# Proteome of human THP-1 macrophages one day after Mycobacterium marinum infection (rows 1–254 of 3051)

PMA-differentiated THP-1 cells, a macrophage-like human monocytic leukaemia line, were infected with Mycobacterium marinum and collected a day later. M. marinum is a close relative of M. tuberculosis that grows best at lower temperatures and is widely used to model tuberculosis. The study examines how infection engages the WNK–OXSR1 kinase pathway, which controls intracellular potassium and thereby inflammasome activation.

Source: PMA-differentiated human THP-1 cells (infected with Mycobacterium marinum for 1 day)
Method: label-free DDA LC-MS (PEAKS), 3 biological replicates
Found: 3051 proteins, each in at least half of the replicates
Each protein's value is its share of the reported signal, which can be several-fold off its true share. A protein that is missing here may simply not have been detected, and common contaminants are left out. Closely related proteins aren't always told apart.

{"rank": 1, "gene": "ACTB", "abundance (%)": 6.8}
{"rank": 2, "gene": "CAP1", "abundance (%)": 3.8}
{"rank": 3, "gene": "VIM", "abundance (%)": 2.3}
{"rank": 4, "gene": "ENO1", "abundance (%)": 1.8}
{"rank": 5, "gene": "GSN", "abundance (%)": 1.6}
{"rank": 6, "gene": "PPIA", "abundance (%)": 1.4}
{"rank": 7, "gene": "GAPDH", "abundance (%)": 1.4}
{"rank": 8, "gene": "LMNA", "abundance (%)": 1.2}
{"rank": 9, "gene": "HSPA8", "abundance (%)": 1.2}
{"rank": 10, "gene": "MYH9", "abundance (%)": 1}
{"rank": 11, "gene": "LCP1", "abundance (%)": 1}
{"rank": 12, "gene": "HSP90AB1", "abundance (%)": 1}
{"rank": 13, "gene": "PKM", "abundance (%)": 0.99}
{"rank": 14, "gene": "P4HB", "abundance (%)": 0.97}
{"rank": 15, "gene": "HSPA5", "abundance (%)": 0.93}
{"rank": 16, "gene": "TLN1", "abundance (%)": 0.86}
{"rank": 17, "gene": "PDIA3", "abundance (%)": 0.86}
{"rank": 18, "gene": "CFL1", "abundance (%)": 0.82}
{"rank": 19, "gene": "CALR", "abundance (%)": 0.78}
{"rank": 20, "gene": "EEF2", "abundance (%)": 0.73}
{"rank": 21, "gene": "MSN", "abundance (%)": 0.65}
{"rank": 22, "gene": "HSP90B1", "abundance (%)": 0.65}
{"rank": 23, "gene": "HSPD1", "abundance (%)": 0.62}
{"rank": 24, "gene": "AHNAK", "abundance (%)": 0.59}
{"rank": 25, "gene": "LGALS1", "abundance (%)": 0.55}
{"rank": 26, "gene": "CLIC1", "abundance (%)": 0.51}
{"rank": 27, "gene": "PFN1", "abundance (%)": 0.51}
{"rank": 28, "gene": "PGK1", "abundance (%)": 0.49}
{"rank": 29, "gene": "ATP5F1B", "abundance (%)": 0.48}
{"rank": 30, "gene": "TAGLN2", "abundance (%)": 0.47}
{"rank": 31, "gene": "ACTN4", "abundance (%)": 0.47}
{"rank": 32, "gene": "TPI1", "abundance (%)": 0.47}
{"rank": 33, "gene": "WARS1", "abundance (%)": 0.43}
{"rank": 34, "gene": "HSP90AA1", "abundance (%)": 0.43}
{"rank": 35, "gene": "CAPG", "abundance (%)": 0.43}
{"rank": 36, "gene": "YWHAZ", "abundance (%)": 0.43}
{"rank": 37, "gene": "LDHB", "abundance (%)": 0.42}
{"rank": 38, "gene": "STAT1", "abundance (%)": 0.42}
{"rank": 39, "gene": "CLTC", "abundance (%)": 0.42}
{"rank": 40, "gene": "HNRNPK", "abundance (%)": 0.4}
{"rank": 41, "gene": "HNRNPU", "abundance (%)": 0.39}
{"rank": 42, "gene": "IFIT3", "abundance (%)": 0.37}
{"rank": 43, "gene": "ATP5F1A", "abundance (%)": 0.36}
{"rank": 44, "gene": "PRDX1", "abundance (%)": 0.35}
{"rank": 45, "gene": "ARHGDIB", "abundance (%)": 0.35}
{"rank": 46, "gene": "HNRNPA2B1", "abundance (%)": 0.34}
{"rank": 47, "gene": "ACTN1", "abundance (%)": 0.33}
{"rank": 48, "gene": "ITGB2", "abundance (%)": 0.33}
{"rank": 49, "gene": "HSPB1", "abundance (%)": 0.33}
{"rank": 50, "gene": "LAP3", "abundance (%)": 0.32}
{"rank": 51, "gene": "DBI", "abundance (%)": 0.31}
{"rank": 52, "gene": "ACTR3", "abundance (%)": 0.31}
{"rank": 53, "gene": "ANXA5", "abundance (%)": 0.3}
{"rank": 54, "gene": "ANXA2", "abundance (%)": 0.3}
{"rank": 55, "gene": "S100A4", "abundance (%)": 0.29}
{"rank": 56, "gene": "IQGAP1", "abundance (%)": 0.29}
{"rank": 57, "gene": "NCL", "abundance (%)": 0.29}
{"rank": 58, "gene": "PDIA6", "abundance (%)": 0.28}
{"rank": 59, "gene": "PGAM1", "abundance (%)": 0.28}
{"rank": 60, "gene": "HSPA9", "abundance (%)": 0.28}
{"rank": 61, "gene": "HNRNPA1", "abundance (%)": 0.28}
{"rank": 62, "gene": "FASN", "abundance (%)": 0.28}
{"rank": 63, "gene": "MDH2", "abundance (%)": 0.28}
{"rank": 64, "gene": "ZYX", "abundance (%)": 0.27}
{"rank": 65, "gene": "LMNB1", "abundance (%)": 0.27}
{"rank": 66, "gene": "EEF1A1", "abundance (%)": 0.27}
{"rank": 67, "gene": "VCP", "abundance (%)": 0.27}
{"rank": 68, "gene": "NPM1", "abundance (%)": 0.26}
{"rank": 69, "gene": "ALDOA", "abundance (%)": 0.25}
{"rank": 70, "gene": "LDHA", "abundance (%)": 0.25}
{"rank": 71, "gene": "CANX", "abundance (%)": 0.24}
{"rank": 72, "gene": "TUBB", "abundance (%)": 0.24}
{"rank": 73, "gene": "EIF5A", "abundance (%)": 0.24}
{"rank": 74, "gene": "STIP1", "abundance (%)": 0.24}
{"rank": 75, "gene": "RPL4", "abundance (%)": 0.24}
{"rank": 76, "gene": "TPM3", "abundance (%)": 0.23}
{"rank": 77, "gene": "PRKDC", "abundance (%)": 0.22}
{"rank": 78, "gene": "CALM2", "abundance (%)": 0.22}
{"rank": 79, "gene": "H1-5", "abundance (%)": 0.22}
{"rank": 80, "gene": "HYOU1", "abundance (%)": 0.22}
{"rank": 81, "gene": "PRDX6", "abundance (%)": 0.22}
{"rank": 82, "gene": "ANXA1", "abundance (%)": 0.21}
{"rank": 83, "gene": "GANAB", "abundance (%)": 0.21}
{"rank": 84, "gene": "PTPN6", "abundance (%)": 0.21}
{"rank": 85, "gene": "PPIB", "abundance (%)": 0.21}
{"rank": 86, "gene": "HNRNPM", "abundance (%)": 0.21}
{"rank": 87, "gene": "HSPE1", "abundance (%)": 0.21}
{"rank": 88, "gene": "TXN", "abundance (%)": 0.2}
{"rank": 89, "gene": "CCT2", "abundance (%)": 0.2}
{"rank": 90, "gene": "CA2", "abundance (%)": 0.19}
{"rank": 91, "gene": "RPSA", "abundance (%)": 0.19}
{"rank": 92, "gene": "RPS3", "abundance (%)": 0.19}
{"rank": 93, "gene": "S100A11", "abundance (%)": 0.19}
{"rank": 94, "gene": "AP2A1", "abundance (%)": 0.19}
{"rank": 95, "gene": "RPN1", "abundance (%)": 0.18}
{"rank": 96, "gene": "GDI2", "abundance (%)": 0.18}
{"rank": 97, "gene": "FSCN1", "abundance (%)": 0.18}
{"rank": 98, "gene": "EEF1G", "abundance (%)": 0.18}
{"rank": 99, "gene": "FABP5", "abundance (%)": 0.17}
{"rank": 100, "gene": "SQOR", "abundance (%)": 0.17}
{"rank": 101, "gene": "ACTR2", "abundance (%)": 0.17}
{"rank": 102, "gene": "GLO1", "abundance (%)": 0.17}
{"rank": 103, "gene": "CCT3", "abundance (%)": 0.17}
{"rank": 104, "gene": "RPL6", "abundance (%)": 0.17}
{"rank": 105, "gene": "IFIT1", "abundance (%)": 0.17}
{"rank": 106, "gene": "CORO1A", "abundance (%)": 0.17}
{"rank": 107, "gene": "PGD", "abundance (%)": 0.17}
{"rank": 108, "gene": "MYL6", "abundance (%)": 0.17}
{"rank": 109, "gene": "UBA1", "abundance (%)": 0.17}
{"rank": 110, "gene": "CCT8", "abundance (%)": 0.17}
{"rank": 111, "gene": "RPLP2", "abundance (%)": 0.17}
{"rank": 112, "gene": "HMGB1", "abundance (%)": 0.17}
{"rank": 113, "gene": "XRCC6", "abundance (%)": 0.16}
{"rank": 114, "gene": "SAMHD1", "abundance (%)": 0.16}
{"rank": 115, "gene": "RPL3", "abundance (%)": 0.16}
{"rank": 116, "gene": "ANPEP", "abundance (%)": 0.15}
{"rank": 117, "gene": "KPNB1", "abundance (%)": 0.15}
{"rank": 118, "gene": "FERMT3", "abundance (%)": 0.15}
{"rank": 119, "gene": "PSME1", "abundance (%)": 0.15}
{"rank": 120, "gene": "SUB1", "abundance (%)": 0.15}
{"rank": 121, "gene": "RPL7", "abundance (%)": 0.15}
{"rank": 122, "gene": "RPS3A", "abundance (%)": 0.15}
{"rank": 123, "gene": "RPL10A", "abundance (%)": 0.14}
{"rank": 124, "gene": "RNH1", "abundance (%)": 0.14}
{"rank": 125, "gene": "CCT5", "abundance (%)": 0.14}
{"rank": 126, "gene": "MDH1", "abundance (%)": 0.14}
{"rank": 127, "gene": "PDIA4", "abundance (%)": 0.14}
{"rank": 128, "gene": "EPRS1", "abundance (%)": 0.14}
{"rank": 129, "gene": "CCT7", "abundance (%)": 0.14}
{"rank": 130, "gene": "GSTP1", "abundance (%)": 0.14}
{"rank": 131, "gene": "PRDX3", "abundance (%)": 0.14}
{"rank": 132, "gene": "ANXA11", "abundance (%)": 0.14}
{"rank": 133, "gene": "ISG15", "abundance (%)": 0.14}
{"rank": 134, "gene": "ANXA4", "abundance (%)": 0.14}
{"rank": 135, "gene": "RPS2", "abundance (%)": 0.14}
{"rank": 136, "gene": "TKT", "abundance (%)": 0.13}
{"rank": 137, "gene": "EIF4A1", "abundance (%)": 0.13}
{"rank": 138, "gene": "RPL12", "abundance (%)": 0.13}
{"rank": 139, "gene": "TCP1", "abundance (%)": 0.13}
{"rank": 140, "gene": "PARK7", "abundance (%)": 0.13}
{"rank": 141, "gene": "SH3BGRL3", "abundance (%)": 0.13}
{"rank": 142, "gene": "WDR1", "abundance (%)": 0.13}
{"rank": 143, "gene": "PLEC", "abundance (%)": 0.13}
{"rank": 144, "gene": "DYNC1H1", "abundance (%)": 0.13}
{"rank": 145, "gene": "H4C1", "abundance (%)": 0.12}
{"rank": 146, "gene": "RPL17", "abundance (%)": 0.12}
{"rank": 147, "gene": "IDH2", "abundance (%)": 0.12}
{"rank": 148, "gene": "SERBP1", "abundance (%)": 0.12}
{"rank": 149, "gene": "ARPC2", "abundance (%)": 0.12}
{"rank": 150, "gene": "SFPQ", "abundance (%)": 0.12}
{"rank": 151, "gene": "SYNCRIP", "abundance (%)": 0.12}
{"rank": 152, "gene": "RPL5", "abundance (%)": 0.12}
{"rank": 153, "gene": "TPT1", "abundance (%)": 0.12}
{"rank": 154, "gene": "MIF", "abundance (%)": 0.12}
{"rank": 155, "gene": "XRCC5", "abundance (%)": 0.12}
{"rank": 156, "gene": "HNRNPD", "abundance (%)": 0.12}
{"rank": 157, "gene": "GPI", "abundance (%)": 0.12}
{"rank": 158, "gene": "PTBP1", "abundance (%)": 0.12}
{"rank": 159, "gene": "RPLP0", "abundance (%)": 0.12}
{"rank": 160, "gene": "YWHAB", "abundance (%)": 0.12}
{"rank": 161, "gene": "PCBP1", "abundance (%)": 0.12}
{"rank": 162, "gene": "FUS", "abundance (%)": 0.12}
{"rank": 163, "gene": "HSPA4", "abundance (%)": 0.12}
{"rank": 164, "gene": "PLIN3", "abundance (%)": 0.12}
{"rank": 165, "gene": "HDGF", "abundance (%)": 0.12}
{"rank": 166, "gene": "EEF1D", "abundance (%)": 0.11}
{"rank": 167, "gene": "PPIF", "abundance (%)": 0.11}
{"rank": 168, "gene": "HADHA", "abundance (%)": 0.11}
{"rank": 169, "gene": "TUFM", "abundance (%)": 0.11}
{"rank": 170, "gene": "CCT6A", "abundance (%)": 0.11}
{"rank": 171, "gene": "RPS19", "abundance (%)": 0.11}
{"rank": 172, "gene": "RPS18", "abundance (%)": 0.11}
{"rank": 173, "gene": "HMGA1", "abundance (%)": 0.11}
{"rank": 174, "gene": "YWHAE", "abundance (%)": 0.11}
{"rank": 175, "gene": "RACK1", "abundance (%)": 0.11}
{"rank": 176, "gene": "PSMA5", "abundance (%)": 0.11}
{"rank": 177, "gene": "CCT4", "abundance (%)": 0.11}
{"rank": 178, "gene": "YBX1", "abundance (%)": 0.1}
{"rank": 179, "gene": "ARPC1B", "abundance (%)": 0.1}
{"rank": 180, "gene": "RPS8", "abundance (%)": 0.1}
{"rank": 181, "gene": "ACLY", "abundance (%)": 0.1}
{"rank": 182, "gene": "VARS1", "abundance (%)": 0.1}
{"rank": 183, "gene": "HNRNPL", "abundance (%)": 0.1}
{"rank": 184, "gene": "DPYSL2", "abundance (%)": 0.1}
{"rank": 185, "gene": "IFIT2", "abundance (%)": 0.1}
{"rank": 186, "gene": "PARP1", "abundance (%)": 0.1}
{"rank": 187, "gene": "CAPZA1", "abundance (%)": 0.1}
{"rank": 188, "gene": "DHX9", "abundance (%)": 0.1}
{"rank": 189, "gene": "CSTB", "abundance (%)": 0.1}
{"rank": 190, "gene": "SSB", "abundance (%)": 0.099}
{"rank": 191, "gene": "RAN", "abundance (%)": 0.097}
{"rank": 192, "gene": "C1QBP", "abundance (%)": 0.097}
{"rank": 193, "gene": "ERP29", "abundance (%)": 0.097}
{"rank": 194, "gene": "VASP", "abundance (%)": 0.097}
{"rank": 195, "gene": "RPL7A", "abundance (%)": 0.097}
{"rank": 196, "gene": "YARS1", "abundance (%)": 0.096}
{"rank": 197, "gene": "TPM4", "abundance (%)": 0.096}
{"rank": 198, "gene": "PPT1", "abundance (%)": 0.096}
{"rank": 199, "gene": "RPS11", "abundance (%)": 0.096}
{"rank": 200, "gene": "RPL8", "abundance (%)": 0.096}
{"rank": 201, "gene": "TALDO1", "abundance (%)": 0.095}
{"rank": 202, "gene": "EEF1B2", "abundance (%)": 0.095}
{"rank": 203, "gene": "ZMPSTE24", "abundance (%)": 0.095}
{"rank": 204, "gene": "PHGDH", "abundance (%)": 0.094}
{"rank": 205, "gene": "BASP1", "abundance (%)": 0.094}
{"rank": 206, "gene": "CDC42", "abundance (%)": 0.094}
{"rank": 207, "gene": "LGALS3", "abundance (%)": 0.093}
{"rank": 208, "gene": "GSTO1", "abundance (%)": 0.092}
{"rank": 209, "gene": "ARPC5", "abundance (%)": 0.091}
{"rank": 210, "gene": "HNRNPC", "abundance (%)": 0.091}
{"rank": 211, "gene": "RPS12", "abundance (%)": 0.091}
{"rank": 212, "gene": "SND1", "abundance (%)": 0.09}
{"rank": 213, "gene": "RPS9", "abundance (%)": 0.09}
{"rank": 214, "gene": "PPP2R1A", "abundance (%)": 0.09}
{"rank": 215, "gene": "PNP", "abundance (%)": 0.089}
{"rank": 216, "gene": "ARHGDIA", "abundance (%)": 0.088}
{"rank": 217, "gene": "HNRNPA3", "abundance (%)": 0.087}
{"rank": 218, "gene": "PSME2", "abundance (%)": 0.087}
{"rank": 219, "gene": "RPS20", "abundance (%)": 0.087}
{"rank": 220, "gene": "RPL18", "abundance (%)": 0.087}
{"rank": 221, "gene": "KHSRP", "abundance (%)": 0.086}
{"rank": 222, "gene": "OAS3", "abundance (%)": 0.086}
{"rank": 223, "gene": "YWHAQ", "abundance (%)": 0.085}
{"rank": 224, "gene": "RPL23A", "abundance (%)": 0.085}
{"rank": 225, "gene": "RPL13", "abundance (%)": 0.085}
{"rank": 226, "gene": "RAC2", "abundance (%)": 0.083}
{"rank": 227, "gene": "RPS17", "abundance (%)": 0.082}
{"rank": 228, "gene": "TAPBP", "abundance (%)": 0.082}
{"rank": 229, "gene": "RPN2", "abundance (%)": 0.082}
{"rank": 230, "gene": "COMT", "abundance (%)": 0.082}
{"rank": 231, "gene": "PRKCSH", "abundance (%)": 0.081}
{"rank": 232, "gene": "RPS5", "abundance (%)": 0.081}
{"rank": 233, "gene": "ARPC3", "abundance (%)": 0.08}
{"rank": 234, "gene": "FUBP1", "abundance (%)": 0.08}
{"rank": 235, "gene": "APEX1", "abundance (%)": 0.08}
{"rank": 236, "gene": "RPS7", "abundance (%)": 0.079}
{"rank": 237, "gene": "VDAC1", "abundance (%)": 0.079}
{"rank": 238, "gene": "CAPZB", "abundance (%)": 0.079}
{"rank": 239, "gene": "PABPC1", "abundance (%)": 0.078}
{"rank": 240, "gene": "TARS1", "abundance (%)": 0.078}
{"rank": 241, "gene": "B2M", "abundance (%)": 0.077}
{"rank": 242, "gene": "RTN4", "abundance (%)": 0.077}
{"rank": 243, "gene": "VCL", "abundance (%)": 0.076}
{"rank": 244, "gene": "RPS13", "abundance (%)": 0.076}
{"rank": 245, "gene": "SOD1", "abundance (%)": 0.076}
{"rank": 246, "gene": "DECR1", "abundance (%)": 0.076}
{"rank": 247, "gene": "DDX5", "abundance (%)": 0.076}
{"rank": 248, "gene": "AK2", "abundance (%)": 0.076}
{"rank": 249, "gene": "HADHB", "abundance (%)": 0.076}
{"rank": 250, "gene": "RPS25", "abundance (%)": 0.076}
{"rank": 251, "gene": "FLNB", "abundance (%)": 0.076}
{"rank": 252, "gene": "PTGES3", "abundance (%)": 0.075}
{"rank": 253, "gene": "ADAR", "abundance (%)": 0.075}
{"rank": 254, "gene": "ILF3", "abundance (%)": 0.075}

Alongside the usual cytoskeletal and glycolytic proteins, several interferon-inducible proteins rank high, including STAT1, IFIT3, tryptophan–tRNA ligase (WARS1) and cytosol aminopeptidase (LAP3). This is consistent with the interferon response that macrophages mount against mycobacteria.